# Canis lupus TMTC3, Transmembrane and tetratricopeptide repeat containing 3 [E2QUG9]

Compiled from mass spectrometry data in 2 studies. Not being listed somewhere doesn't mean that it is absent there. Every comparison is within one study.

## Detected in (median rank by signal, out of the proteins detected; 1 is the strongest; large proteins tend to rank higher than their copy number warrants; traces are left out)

• endothelial colony-forming cells — no. 3200 of 7200 (1 study)

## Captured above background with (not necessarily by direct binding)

• claudin 18.1 pull-down vs GFP alone [anti-GFP pull-downs from MDCK-C7 cells expressing tagged human claudins or GFP]: 2.3x (n=4)
• claudin 18.2 pull-down vs GFP alone [anti-GFP pull-downs from MDCK-C7 cells expressing tagged human claudins or GFP]: 3.8x (n=4)
• claudin 24 pull-down vs GFP alone [anti-GFP pull-downs from MDCK-C7 cells expressing tagged human claudins or GFP]: 2.3x (n=4)